## At4g23730, glucose-6-phosphate 1-epimerase, Arabidopsis thaliana

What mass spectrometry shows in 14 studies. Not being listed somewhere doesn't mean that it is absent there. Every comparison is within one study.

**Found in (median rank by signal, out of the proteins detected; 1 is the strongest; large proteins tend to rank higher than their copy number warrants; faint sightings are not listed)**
- leaf epidermis (Arabidopsis thaliana with Fusarium graminearum)	rank 1500 of 3600 (1 study)
- leaf	rank 1700 of 3700 (3 studies, 1700 to 2500)
- seedling	rank 2800 of 6000 (6 studies, 1300 to 4300)
- shoot	rank 2200 of 3700 (1 study)
- leaf epidermis	rank 2300 of 3700 (1 study)
- root	rank 3600 of 6200 (2 studies, 2400 to 4800)
- whole plant	rank 4600 of 7600 (2 studies, 2700 to 6400)

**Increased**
- Arabidopsis thaliana Col-0 plants; nitrogen starvation vs control with nitrogen: 1.8-fold (n=4)

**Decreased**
- shoots of 14-day-old Arabidopsis thaliana seedlings grown on MS Gelzan plates; proUBQ10::sfGFP-MfnG (OMY-producing) vs wild type: 1.6-fold (n=3)